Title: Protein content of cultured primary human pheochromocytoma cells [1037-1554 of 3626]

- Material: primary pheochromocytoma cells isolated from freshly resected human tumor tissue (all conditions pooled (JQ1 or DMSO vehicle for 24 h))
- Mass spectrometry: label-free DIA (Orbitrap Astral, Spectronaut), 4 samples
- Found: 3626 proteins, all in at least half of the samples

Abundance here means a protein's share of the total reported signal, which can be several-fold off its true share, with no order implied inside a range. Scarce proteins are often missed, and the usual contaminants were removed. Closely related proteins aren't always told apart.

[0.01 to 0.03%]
- ABCE1
- ABHD16A
- ACAD9
- ACADS
- ACADSB
- ACAT2
- ACBD3
- ACIN1
- ACSL1
- ACSL4
- ACTL6A
- ACYP1
- ADD1
- ADD3
- ADK
- AGA
- AGO2
- AGPAT3
- AGRN
- AGTR2
- AHSA1
- AIFM2
- AIMP1
- AIP
- AKR1E2
- AKR7A2
- ALDH1A3
- ALDH7A1
- AMPH
- ANK2
- ANK3
- ANP32E
- ANXA11
- ANXA3
- ANXA4
- AP3B1
- AP3B2
- AP3D1
- APEH
- APOO
- APPL1
- ARF5
- ARFGEF3
- ARL1
- ARMC1
- ARPC1A
- ARPC1B
- ARPC5
- ARPC5L
- ASPH
- ASS1
- ATP6AP2
- BAG3
- BAG6
- BCLAF1
- BLVRA
- BRIP1
- BZW1
- CAB39
- CAPN2
- CAPRIN1
- CAPZA1
- CAV1
- CAVIN2
- CBX1
- CCAR1
- CCAR2
- CDC42BPA
- CDC5L
- CDH2
- CDH4
- CDIPT
- CDV3
- CETN2
- CFL2
- CHDH
- CHMP2B
- CHP1
- CLIC4
- CMTM4
- COBLL1
- COL18A1
- COL28A1
- COL6A1
- COL6A2
- COPS2
- COPS3
- COPS7A
- COPS8
- COPZ1
- COQ9
- CORO1B
- CPLX2
- CPNE1
- CPNE5
- CPS1
- CPSF7
- CPT2
- CRABP1
- CRIP2
- CRYAB
- CSRP1
- CST3
- CTNNA2
- CUL1
- CYFIP1
- CYGB
- CYP51A1
- CYRIB
- CYTH3
- DBN1
- DCTN1
- DCTN3
- DDX6
- DERL1
- DHDH
- DHX15
- DLG2
- DMXL2
- DNAJA1
- DNAJB11
- DNAJC3
- DNAJC8
- DPM1
- DPP3
- DPP6
- DPY30
- DYSF
- EEA1
- EEF1E1
- EFHD2
- EIF1AY/EIF1AX
- EIF3J
- EIF4E
- EIF4G2
- EMC1
- EMC7
- EMC8
- EMD
- EMILIN1
- EMSY
- ENAH
- EPB41L2
- EPHX1
- ERCC2
- ERGIC1
- ERGIC3
- ESYT1
- ESYT2
- ETF1
- FABP5
- FAF2
- FAM120A
- FAM50A
- FARSA
- FBLN5
- FERMT2
- FKBP11
- FKBP5
- FSCN1
- G3BP1
- GALNT16
- GCN1
- GDAP1L1
- GGT7
- GLRX5
- GLS
- GMPPB
- GNA11
- GOSR2
- GPC1
- GPD1L
- GPT2
- GPX3
- GPX5
- GRAMD1B
- GSR
- GTF2I
- GUK1
- H2AC21
- H2BC26
- HDHD2
- HEBP1
- HEXA
- HGSNAT
- HHIP
- HINT1
- HM13
- HMGB3
- HMGCL
- HMGCS2
- HNRNPF
- HNRNPH2
- HNRNPUL1
- HSD17B11
- HSPA1A/HSPA1B
- HSPA4L
- HSPB1
- HTATIP2
- HTRA2
- HUWE1
- IARS2
- IER3IP1
- IGFBP7
- IK
- ILK
- IMPDH2
- IPO7
- ISOC1
- ISYNA1
- ITGA6
- ITPA
- ITPR1
- JUP
- KARS1
- KHDRBS2
- KIAA0513
- KIF5B
- KLC2
- KRT18
- KTN1
- LAMB1
- LAMB2
- LAMTOR3
- LDHB
- LETM1
- LIMA1
- LPP
- LRP1
- LRRC57
- LSM3
- LSM6
- LYN
- LYPLA1
- LYPLA2
- M6PR
- MAP1LC3A
- MAP2K2
- MAP4
- MAPRE1
- MARCKS
- MARS1
- MBNL2
- ME2
- MIF
- MMUT
- MOGS
- MPRIP
- MSI2
- MTA2
- MTARC1
- MTHFD1
- MTREX
- MYCBP
- MYDGF
- MYH10
- NAA15
- NAE1
- NAMPT
- NANS
- NAP1L1
- NCALD
- NCKAP1
- NCLN
- NDUFA10
- NDUFA13
- NDUFA5
- NDUFA9
- NDUFB10
- NEB
- NECAB2
- NENF
- NFU1
- NHERF2
- NIPSNAP1
- NIT2
- NME3
- NMT1
- NOLC1
- NOMO3/NOMO1/NOMO2
- NOP56
- NOP58
- NPLOC4
- NPTN
- NRAS
- NT5C
- NT5C1A
- NUDC
- NUDT16L1
- NUDT21
- NUMA1
- NUTF2
- OCIAD1
- OGDHL
- OSTF1
- PABPC4
- PABPN1
- PACSIN2
- PACSIN3
- PAFAH1B3
- PAK2
- PAK3
- PALM2AKAP2
- PALS2
- PAM16
- PCMT1
- PCYOX1
- PDAP1
- PDCD4
- PDHX
- PDLIM5
- PEF1
- PEPD
- PEX14
- PFAS
- PFDN1
- PFKM
- PGAM5
- PGM2
- PHF5A
- PI4K2A
- PICALM
- PITPNA
- PITPNB
- PITRM1
- PLA2G15
- PLCB4
- PLEKHB2
- PLOD1
- PLPP3
- PMM2
- PMPCA
- PNN
- PNP
- PNPT1
- POLR2B
- PPA1
- PPID
- PPIL1
- PPM1A
- PPM1F
- PPME1
- PPP1CB
- PPP1CC
- PPP1R9B
- PPP2R2A
- PPP2R5C
- PREP
- PRMT1
- PRPH
- PRPS1
- PRRC1
- PRUNE2
- PRXL2B
- PSMD3
- PSMD5
- PTBP3
- PTPRF
- PUF60
- RAB2B
- RAB3B
- RAB5C
- RAB6D
- RAB8B
- RALA
- RALGAPB
- RANBP2
- RASA3
- RBM14
- RBM17
- RBM25
- RCC1
- RDH14
- RER1
- RHEB
- RHOG
- RMDN3
- RPL18A
- RPL22L1
- RPL32
- RPS24
- RPS29
- RRAS2
- RTRAF
- RUFY3
- S100A13
- S100A4
- S100A9
- SAFB
- SAMHD1
- SAP18
- SAR1B
- SARNP
- SART3
- SCARB2
- SCFD1
- SCN7A
- SCRN1
- SCYL2
- SEC13
- SEC23A
- SEC23B
- SEC23IP
- SEC24C
- SEPTIN9
- SERPINB6
- SETD3
- SF3A3
- SH3GLB2
- SKIC8
- SLC12A4
- SLC24A2
- SLC25A6
- SLC2A1
- SLC30A9
- SLC35E1
- SLC44A2
- SLC7A14
- SLC7A8
- SMARCC2
- SMARCE1
- SMC1A
- SMC3
- SNCB
- SNRNP40
- SNRPA
- SNRPE
- SNTB1
- SNX27
- SNX5
- SORBS1
- SPCS3
- SQOR
- SRRM2
- SRRT
- SRSF10
- SRSF11
- SSRP1
- STK24
- STMN2
- STOM
- STRAP
- STRBP
- STX16
- STX1B
- STX7
- SURF4
- SYNGR3
- SYNPR
- SYT5
- TARS1
- TBCA
- TCEA1
- TCERG1
- TGFBI
- TIA1
- TIMM10
- TIMM13
- TIMM9
- TIPRL
- TM9SF3
- TMED2
- TMED3
- TMED5
- TMEM33
- TMEM35A
- TMLHE
- TMX2
- TMX3
- TMX4
- TOLLIP
- TOMM40
- TOP1
- TOP2B
- TP53BP1
- TPD52L2
- TPP2
- TRA2A
- TRAPPC6B
- TRNT1
- TSC22D1
- TSPAN3
- TTLL12
- TUBB8
- TWF2
- TXNRD1
- UAP1L1
- UBA2
- UBA3
- UBAP2L
- UBE2D2
- UBE2K
- UBE3A
- UBQLN2
- UBXN1
- UCHL5
- UFD1
- UGGT1
- UGP2
- UPF1
- UQCRC2
- UROD
- USP14
- USP7
- USP9X
- VAMP8
- VBP1
- VMA21
- VPS26B
- VPS45
- VTA1
- VWA5A
- VWA8
- WASF2
- XPO1
- YARS1
- ZMPSTE24
- ZNF207